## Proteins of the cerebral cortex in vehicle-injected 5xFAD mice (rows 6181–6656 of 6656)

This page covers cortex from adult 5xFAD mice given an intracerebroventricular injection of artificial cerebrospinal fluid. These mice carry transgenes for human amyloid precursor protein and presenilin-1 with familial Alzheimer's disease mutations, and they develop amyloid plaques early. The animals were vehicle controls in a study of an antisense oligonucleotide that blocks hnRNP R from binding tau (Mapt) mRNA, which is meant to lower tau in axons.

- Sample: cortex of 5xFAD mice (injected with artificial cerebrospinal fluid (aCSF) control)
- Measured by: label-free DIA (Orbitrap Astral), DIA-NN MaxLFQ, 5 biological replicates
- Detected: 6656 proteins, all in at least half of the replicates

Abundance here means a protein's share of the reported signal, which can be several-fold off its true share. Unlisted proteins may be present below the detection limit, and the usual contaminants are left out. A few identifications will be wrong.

Symbol	Accession	Abundance (ppm)	Found in
Fibp	Q9JI19	2.3	5/5
Ctdspl2	Q8BG15	2.3	5/5
Pafah2	Q8VDG7	2.3	5/5
Cdc5l	Q6A068	2.3	5/5
Nmrk1	Q91W63	2.3	5/5
Mtmr9	Q9Z2D0	2.3	5/5
Sltm	Q8CH25	2.3	5/5
Zdhhc1	Q8R0N9	2.3	4/5
H2-M3	Q31093	2.3	5/5
Rhbdl3	P58873	2.3	5/5
Col25a1	Q99MQ5	2.3	3/5
Aftph	Q80WT5	2.3	5/5
Tnik	P83510	2.3	4/5
Prpf6	Q91YR7	2.3	4/5
Lmna	P48678	2.3	5/5
C1qtnf4	Q8R066	2.3	4/5
Terf2	O35144	2.3	5/5
Scin	Q60604	2.3	4/5
Ppp1r10	Q80W00	2.3	4/5
Nsd2	Q8BVE8	2.3	3/5
Prpf31	Q8CCF0	2.3	4/5
Hycc1	Q6P9N1	2.3	5/5
Sun1	Q9D666	2.3	5/5
Pik3cb	Q8BTI9	2.3	5/5
Khnyn	Q80U38	2.3	5/5
Ablim1	Q8K4G5	2.3	5/5
Gabpa	Q00422	2.3	5/5
Pik3r1	P26450	2.3	5/5
Rtl8b	Q9D1F0	2.3	5/5
Rps11	P62281	2.3	5/5
Pklr	P53657	2.3	3/5
Dbndd1	Q9CZ00	2.2	4/5
Fer	P70451	2.2	5/5
Gm45062	E0CXP6	2.2	4/5
Btbd17	Q9DB72	2.2	5/5
Sstr3	P30935	2.2	4/5
Frs3	Q91WJ0	2.2	3/5
Fstl1	Q62356	2.2	5/5
Drd1	Q61616	2.2	4/5
Afg3l1	Q920A7	2.2	4/5
Sypl2	O89104	2.2	4/5
Ranbp17	Q99NF8	2.2	5/5
Dnajc2	P54103	2.2	3/5
St14	P56677	2.2	4/5
Sowaha	Q8BLS7	2.2	4/5
Pusl1	A2ADA5	2.2	5/5
Abcg1	Q64343	2.2	5/5
Eya4	Q9Z191	2.2	4/5
E2f4	Q8R0K9	2.2	3/5
Ankhd1	E9PUR0	2.2	4/5
Deptor	Q570Y9	2.2	5/5
Brd8	Q8R3B7	2.2	5/5
Arhgap18	Q8K0Q5	2.2	5/5
Rcor2	Q8C796	2.2	5/5
Prpsap1	Q9D0M1	2.2	5/5
Man2a1	P27046	2.2	5/5
Chtop	Q9CY57	2.2	5/5
Card19	Q9D1I2	2.2	5/5
Grid2	Q61625	2.2	5/5
Tpst1	O70281	2.2	5/5
Ksr2	Q3UVC0	2.2	4/5
Rpl30	P62889	2.2	4/5
Mepce	Q8K3A9	2.2	4/5
Tmtc4	Q8BG19	2.2	3/5
Pon3	Q62087	2.2	4/5
Gtf2f1	Q3THK3	2.2	5/5
Itih4	A6X935	2.2	5/5
Sdf2l1	Q9ESP1	2.1	4/5
Arl11	Q6P3A9	2.1	4/5
Ppp1r18	Q8BQ30	2.1	3/5
Dnmt1	P13864	2.1	4/5
Txlna	Q6PAM1	2.1	5/5
Igfbp7	Q61581	2.1	4/5
Abcf1	Q6P542	2.1	4/5
Gpr84	Q8CIM5	2.1	5/5
Arvcf	P98203	2.1	5/5
Taf11	Q99JX1	2.1	5/5
Serpina3m	Q03734	2.1	5/5
Ifnar2	O35664	2.1	4/5
Amd2/Amd1	D3Z6H8	2.1	4/5
Tmem62	Q8BXJ9	2.1	5/5
Dnaaf2	Q8BPI1	2.1	4/5
Dis3	Q9CSH3	2.1	5/5
Mafg	O54790	2.1	5/5
Vrk3	Q8K3G5	2.1	5/5
Rps6ka5	Q8C050	2.1	4/5
Myo1c	Q9WTI7	2.1	5/5
Aamp	J3QN89	2.1	5/5
Aifm2	Q8BUE4	2.1	5/5
Rit1	P70426	2.1	3/5
Dnajc28	Q8VCE1	2.1	5/5
Cib1	Q9Z0F4	2.1	4/5
Arhgef17	Q80U35	2.1	5/5
Kdm6a	O70546	2.1	5/5
Iigp1c	Q3UED7	2.1	4/5
Zdhhc13	Q9CWU2	2.1	4/5
Fabp4	P04117	2.1	5/5
Fam185a	Q7TPD2	2.1	5/5
Irak1	Q62406	2	4/5
Ints8	Q80V86	2	4/5
Rps6kc1	Q8BLK9	2	5/5
Cacna1a	P97445	2	4/5
Mccc2	Q3ULD5	2	5/5
Dnaaf10	Q8BGF3	2	5/5
Gramd1a	Q8VEF1	2	5/5
Spire1	Q52KF3	2	5/5
Mtss1	Q8R1S4	2	5/5
Znf532	Q6NXK2	2	5/5
D630003M21Rik	A2AC60	2	4/5
Kcnj16	Q9Z307	2	4/5
Rnf112	Q96DY5	2	4/5
Tssc4	Q9JHE7	2	5/5
Gpx8	Q9D7B7	2	4/5
Asphd1	Q2TA57	2	5/5
Phactr1	Q2M3X8	2	5/5
Orai1	Q8BWG9	2	4/5
Kcnh7	Q9ER47	2	5/5
F2	P19221	2	4/5
Atg12	Q9CQY1	2	4/5
Slit1	Q80TR4	2	5/5
Atg16l1	Q8C0J2	2	5/5
Irs2	P81122	2	5/5
Prcc	Q9EQC8	2	5/5
Nagpa	Q8BJ48	2	5/5
Tbr1	Q64336	2	5/5
Mob3b	Q8VE04	2	4/5
Exoc3l4	Q6DIA2	2	4/5
Dennd6a	Q8BH65	2	4/5
Arih2	Q9Z1K6	2	5/5
Tbc1d12	Q6A039	1.9	5/5
Slc6a5	Q761V0	1.9	4/5
Cdh6	P97326	1.9	4/5
Patj	Q63ZW7	1.9	5/5
Ralgps2	Q9ERD6	1.9	4/5
Kcnj9	P48543	1.9	5/5
Gstm3	P19639	1.9	3/5
Cdc42bpa	Q3UU96	1.9	4/5
Poglut2	Q9JHP7	1.9	4/5
Polr2g	P62488	1.9	3/5
Azgp1	Q64726	1.9	3/5
Plekhm2	Q80TQ5	1.9	5/5
Slc25a28	Q8R0Z5	1.9	5/5
Kctd14	A0A0U1RNG7	1.9	4/5
Pdcl	Q9DBX2	1.9	5/5
Iws1	Q8C1D8	1.9	4/5
Rfesd	Q8K2P6	1.9	5/5
Klhl22	Q99JN2	1.9	4/5
Moxd1	Q9CXI3	1.9	4/5
Apbb2	Q9DBR4	1.9	5/5
Ptpn18	Q61152	1.9	4/5
Snx9	Q91VH2	1.9	4/5
Gcfc2	Q8BKT3	1.9	3/5
Ly9	Q01965	1.9	3/5
Ghdc	Q99J23	1.9	5/5
Wbp4	Q61048	1.9	4/5
Antxr1	Q9CZ52	1.9	5/5
Mtus2	Q3UHD3	1.9	4/5
Baiap3	Q80TT2	1.8	4/5
Whrn	Q80VW5	1.8	4/5
Irak2	Q8CFA1	1.8	4/5
Zc3h7b	F8VPP8	1.8	3/5
Ints6	Q6PCM2	1.8	5/5
Arhgap5	P97393	1.8	3/5
Junb	P09450	1.8	4/5
Cisd3	B1AR13	1.8	4/5
Nckap5l	Q6GQX2	1.8	5/5
Bag2	Q91YN9	1.8	4/5
Dsp	E9Q557	1.8	5/5
Cpsf6	Q6NVF9	1.8	3/5
Igfbp2	P47877	1.8	4/5
Hexd	Q3U4H6	1.8	5/5
Itga2	Q62469	1.8	5/5
Gid4	Q9CPY6	1.8	5/5
Akirin2	B1AXD8	1.8	4/5
Gimap4	Q99JY3	1.8	4/5
Rtkn	Q8C6B2	1.8	4/5
Fcrl2	Q9EQY5	1.8	4/5
Znf185	Q62394	1.8	3/5
Kcnj6	P48542	1.8	5/5
Ctla2a	P12399	1.8	4/5
Tprkb	Q8QZZ7	1.8	4/5
Trmt6	Q8CE96	1.8	5/5
Hcar2	Q9EP66	1.8	5/5
Dock3	Q8CIQ7	1.8	4/5
Paqr7	Q80ZE4	1.8	3/5
Sox5	P35710	1.7	3/5
Sp100	O35892	1.7	3/5
Atxn3	Q9CVD2	1.7	4/5
Dap	Q91XC8	1.7	4/5
Fam107a	Q78TU8	1.7	5/5
Slc1a6	O35544	1.7	3/5
Ptpn3	A2ALK8	1.7	5/5
Tcf4	Q60722	1.7	5/5
Gngt2	Q61017	1.7	5/5
Fmnl3	Q6ZPF4	1.7	4/5
Trarg1	Q8C838	1.7	5/5
Lipo3	Q3UT41	1.7	5/5
Pde4b	B1AWC9	1.7	4/5
Cblb	Q3TTA7	1.7	4/5
Ddx59	Q9DBN9	1.7	3/5
Arhgap30	Q640N3	1.7	4/5
Gprasp2	Q8BUY8	1.7	4/5
Trim25	Q61510	1.7	3/5
Tm6sf1	P58749	1.7	4/5
Kank2	Q8BX02	1.7	3/5
Chdh	Q8BJ64	1.7	5/5
Igkv8-19	A0A140T8M4	1.7	3/5
Fam13c	Q9DBR2	1.7	5/5
Ifi35	Q9D8C4	1.7	4/5
St3gal1	P54751	1.7	3/5
Kbtbd3	Q8BHI4	1.7	3/5
Tdp2	Q9JJX7	1.7	4/5
Nbn	Q9R207	1.7	3/5
Itih5	Q8BJD1	1.7	4/5
Wdr41	Q3UDP0	1.7	4/5
Csf2ra	Q00941	1.7	3/5
Galnt13	Q8CF93	1.7	4/5
A430005L14Rik	E9PUH0	1.6	4/5
Lrrc24	Q8BHA1	1.6	4/5
Patl1	Q3TC46	1.6	3/5
Mpped2	Q9CZJ0	1.6	4/5
Abl1	P00520	1.6	5/5
Sfpq	Q8VIJ6	1.6	4/5
Pde9a	O70628	1.6	3/5
Slc37a2	Q9WU81	1.6	4/5
Slc41a3	Q921R8	1.6	5/5
Cckbr	P56481	1.6	5/5
Atp11b	Q6DFW5	1.6	3/5
Dgkz	Q80UP3	1.6	4/5
Eps8	Q08509	1.6	5/5
1500011B03Rik	Q9CZU9	1.6	4/5
Prkab2	Q6PAM0	1.6	3/5
Prkcz	Q02956	1.6	3/5
Aspg	A0JNU3	1.6	4/5
Orc5	Q9WUV0	1.6	3/5
Trappc8	A0A286YCX6	1.6	5/5
Rspry1	Q8BVR6	1.6	3/5
Dnajb6	O54946	1.6	4/5
Map3k20	Q9ESL4	1.6	4/5
Lrrc41	Q8K1C9	1.6	5/5
Cybb	Q61093	1.6	3/5
Selenof	Q9ERR7	1.6	5/5
Cep131	Q62036	1.6	4/5
Capn7	Q9R1S8	1.6	3/5
Rpgr	Q9R0X5	1.6	5/5
Ppfia2	Q8BSS9	1.6	4/5
Vps54	Q5SPW0	1.6	3/5
P4htm	Q8BG58	1.6	4/5
Dgcr2	P98154	1.5	4/5
Mgat1	P27808	1.5	4/5
Ybx3	Q9JKB3	1.5	4/5
Txndc16	Q7TN22	1.5	5/5
Naaladl2	A0A0N4SUJ3	1.5	4/5
Sirt6	P59941	1.5	4/5
Oaf	Q8QZR4	1.5	3/5
Ccdc50	Q810U5	1.5	5/5
Ednrb	P48302	1.5	5/5
Sdc4	O35988	1.5	3/5
Pak4	Q8BTW9	1.5	4/5
Mpp7	Q8BVD5	1.5	5/5
Prpf4	Q9DAW6	1.5	4/5
Gpr151	Q7TSN6	1.5	5/5
Col1a2	Q01149	1.5	3/5
Tmem200c	J3QK46	1.5	5/5
Fam135b	Q9DAI6	1.5	3/5
Sbf1	Q6ZPE2	1.5	4/5
Senp7	Q8BUH8	1.5	4/5
Lmf2	Q8C3X8	1.5	4/5
Clec3b	P43025	1.5	3/5
Hpse	Q6YGZ1	1.5	4/5
Rif1	Q6PR54	1.5	3/5
Eif5b	Q05D44	1.5	4/5
Utp6	Q8VCY6	1.5	3/5
Slc25a30	Q9CR58	1.5	4/5
Prorsd1	Q9D820	1.5	5/5
Apobr	Q8VBT6	1.4	5/5
Cad	B2RQC6	1.4	4/5
Cdk11b	P24788	1.4	3/5
Arhgef18	Q6P9R4	1.4	3/5
Snrpd1	P62315	1.4	4/5
Camk1g	Q91VB2	1.4	4/5
Baz1b	Q9Z277	1.4	3/5
Igsf6	P0C6B7	1.4	4/5
Aldh16a1	Q571I9	1.4	4/5
Th	P24529	1.4	4/5
Caskin2	Q8VHK1	1.4	3/5
Casd1	Q7TN73	1.4	4/5
Il17ra	Q60943	1.4	3/5
Slc6a4	Q60857	1.4	3/5
Dgkq	Q6P5E8	1.4	5/5
Ccdc186	Q8C9S4	1.4	4/5
Hpgd	Q8VCC1	1.4	4/5
Smcr8	Q3UMB5	1.4	4/5
Clpb	Q60649	1.4	4/5
Pus7l	Q8CE46	1.4	4/5
Slc25a36	Q922G0	1.4	3/5
Ngp	O08692	1.4	4/5
Rps17	P63276	1.4	5/5
Zc3h18	Q0P678	1.4	5/5
Dok1	P97465	1.4	4/5
Saa3	P04918	1.4	3/5
Npr2	Q6VVW5	1.4	4/5
Hif1an	Q8BLR9	1.4	4/5
Thra	P63058	1.3	5/5
Grpel2	O88396	1.3	3/5
Adipoq	Q60994	1.3	3/5
Vav3	Q9R0C8	1.3	3/5
Shroom1	Q5SX79	1.3	5/5
Samd4a	Q8CBY1	1.3	3/5
Gpn3	Q9D3W4	1.3	4/5
Echdc3	Q9D7J9	1.3	4/5
Zc3hav1	Q3UPF5	1.3	4/5
P10404	P10404	1.3	3/5
Rapgef6	A0A5F8MPT3	1.3	3/5
Mcub	Q810S1	1.3	3/5
Map4k5	Q8BPM2	1.3	4/5
Uxs1	Q91XL3	1.3	3/5
Mocos	Q14CH1	1.3	4/5
Ipp	P28575	1.3	3/5
Pomgnt1	Q91X88	1.3	4/5
Frrs1	A0A0G2JFP4	1.3	3/5
Csrp2	P97314	1.3	4/5
Ptbp3	Q8BHD7	1.3	5/5
Tnc	Q80YX1	1.3	4/5
Tnrc6b	Q8BKI2	1.3	3/5
Snw1	Q9CSN1	1.3	4/5
Map3k7	Q62073	1.3	3/5
H2-T23	P06339	1.3	4/5
Heatr6	Q6P1G0	1.3	3/5
Slc35b1	P97858	1.3	4/5
Proser1	Q5PRE5	1.2	3/5
Met	P16056	1.2	3/5
Igkv5-48	P01642	1.2	3/5
Prag1	Q571I4	1.2	3/5
Eola1	Q9D1F3	1.2	3/5
Gas7	Q60780	1.2	5/5
Pym1	Q8CHP5	1.2	5/5
Ssna1	Q9JJ94	1.2	3/5
Wac	Q924H7	1.2	4/5
Pbld2	Q9CXN7	1.2	3/5
Rims1	Q99NE5	1.2	3/5
Dipk2a	Q3USZ8	1.2	4/5
Tmem176b	Q9R1Q6	1.2	5/5
Rhbdd2	Q8VEK2	1.2	5/5
Tlr13	Q6R5N8	1.2	3/5
Ccdc9	Q8VC31	1.2	4/5
Glrx2	Q923X4	1.2	3/5
Pomk	Q3TUA9	1.2	3/5
Pex6	Q99LC9	1.2	3/5
Garnl3	Q3V0G7	1.2	4/5
Kdm5d	Q62240	1.2	3/5
Ldlrap1	Q8C142	1.2	4/5
Mrps21	P58059	1.2	3/5
Ints2	Q80UK8	1.2	4/5
Mctp1	E9PV86	1.2	5/5
Fam110b	Q8C739	1.2	4/5
Pyroxd2	Q3U4I7	1.2	3/5
Rai14	Q9EP71	1.2	3/5
Sf3b5	Q923D4	1.2	3/5
Acod1	P54987	1.2	3/5
Zc3h4	Q6ZPZ3	1.2	4/5
Gramd4	Q8CB44	1.2	3/5
Sugp2	Q8CH09	1.2	3/5
Rtf2	Q99K95	1.2	4/5
Crybg3	A0A338P6N4	1.2	4/5
Lmod1	Q8BVA4	1.2	5/5
Impdh1	P50096	1.2	3/5
Taf5l	Q91WQ5	1.1	3/5
Ogn	Q62000	1.1	3/5
Hars2	Q99KK9	1.1	3/5
Dennd5a	Q6PAL8	1.1	4/5
Mustn1	Q99JI1	1.1	4/5
Tdrd7	Q8K1H1	1.1	3/5
Ss18l1	Q8BW22	1.1	4/5
Nacc2	Q9DCM7	1.1	5/5
Sh3bp5l	Q99LH9	1.1	5/5
Pcdhga11	Q91XY8	1.1	3/5
Map3k2	Q61083	1.1	3/5
Necab3	Q9D6J4	1.1	3/5
Kin	Q8K339	1.1	3/5
Hspb6	Q5EBG6	1.1	4/5
Dalrd3	Q6PJN8	1.1	3/5
Ankrd50	F7BE84	1.1	5/5
Sox10	Q04888	1.1	3/5
Acvr2a	P27038	1.1	3/5
Tmcc2	Q80W04	1.1	3/5
Msr1	P30204	1.1	3/5
Shb	Q6PD21	1.1	4/5
Ino80c	Q8BHA0	1.1	4/5
Tpm2	P58774	1	4/5
Dennd4b	Q3U1Y4	1	3/5
Taok3	Q8BYC6	1	4/5
Pick1	Q62083	1	3/5
Aar2	Q9D2V5	1	3/5
Cln3	Q61124	1	4/5
S100a9	P31725	1	5/5
Adcyap1	O70176	1	3/5
Rpp25	Q91WE3	1	5/5
Fzd1	O70421	1	3/5
Cox19	Q8K0C8	1	3/5
Lmnb2	P21619	1	3/5
Manea	Q6NXH2	1	4/5
Ighv6-6	A0A075B5T3	1	3/5
Gcnt2	Q7TPQ8	1	3/5
Atp13a2	Q9CTG6	1	3/5
Rbbp6	P97868	1	3/5
Unc13d	B2RUP2	0.99	4/5
Tpbgl	Q8C013	0.99	4/5
Sfxn2	Q925N2	0.98	3/5
Ahi1	Q8K3E5	0.98	3/5
Golga5	Q9QYE6	0.98	3/5
Phldb1	Q6PDH0	0.97	3/5
Cyct	P00015	0.97	3/5
Wwp2	Q9DBH0	0.97	3/5
Lima1	Q9ERG0	0.96	3/5
Apoc1	P34928	0.96	3/5
Mettl2	Q8BMK1	0.94	4/5
Stk11ip	Q3TAA7	0.94	3/5
Strada	Q3UUJ4	0.93	3/5
Cdk6	Q64261	0.93	3/5
Micu2	Q8CD10	0.93	3/5
Larp7	Q05CL8	0.92	4/5
Ercc1	P07903	0.92	3/5
P2ry1	P49650	0.91	3/5
Slc7a6	Q8BGK6	0.89	4/5
Obp1b	A2AEP0	0.89	3/5
Ccl6	P27784	0.89	3/5
Eea1	Q8BL66	0.88	3/5
Galnt6	Q8C7U7	0.88	3/5
Dcp1b	Q3U564	0.87	3/5
Lrrc58	Q3UGP9	0.86	3/5
Tax1bp1	Q3UKC1	0.86	3/5
Trappc10	Q3TLI0	0.85	3/5
Erh	P84089	0.85	3/5
Cyp1b1	Q64429	0.85	3/5
Lrrfip2	Q91WK0	0.83	3/5
Rcbtb1	Q6NXM2	0.82	3/5
Ripk1	Q60855	0.81	3/5
C9orf72	Q6DFW0	0.81	3/5
Kcnn2	P58390	0.8	4/5
Csf1	P07141	0.8	3/5
Chd8	Q09XV5	0.77	3/5
Ngb	Q9ER97	0.77	4/5
Stau1	Q9Z108	0.75	4/5
Bccip	Q9CWI3	0.74	3/5
Tlr7	P58681	0.74	3/5
Plin2	P43883	0.73	4/5
Znrf2	Q71FD5	0.73	3/5
Rapgef4	Q9EQZ6	0.73	3/5
Jcad	Q5DTX6	0.72	3/5
Dcaf11	Q91VU6	0.7	3/5
Tpr	F6ZDS4	0.7	3/5
Lrrfip1	Q3UZ39	0.69	3/5
Pou2f2	Q00196	0.68	3/5
Selenoh	Q3UQA7	0.68	3/5
Lonp2	Q9DBN5	0.66	3/5
Slc26a1	P58735	0.64	4/5
Clec2d	Q91V08	0.63	3/5
Zranb2	Q9R020	0.62	5/5
Mapk7	Q9WVS8	0.61	3/5
Tulp4	Q9JIL5	0.6	3/5
Tfe3	Q64092	0.58	3/5
Armh4	Q8BT18	0.57	3/5
Tepsin	Q3U3N6	0.57	3/5
Chlsn	Q9CXL3	0.56	3/5
Rmnd5a	Q80YQ8	0.55	3/5
Pdlim3	O70209	0.55	3/5
Osbpl6	Q8BXR9	0.51	3/5
Snrpf	P62307	0.5	3/5
Rpl27	P61358	0.49	3/5
Sdc2	P43407	0.46	3/5
Susd5	G3UW60	0.41	3/5
Ypel5	P62700	0.41	3/5
Afm	O89020	0.37	3/5
Mb	P04247	0.35	3/5
Igkv8-24	A0A140T8P5	0.28	3/5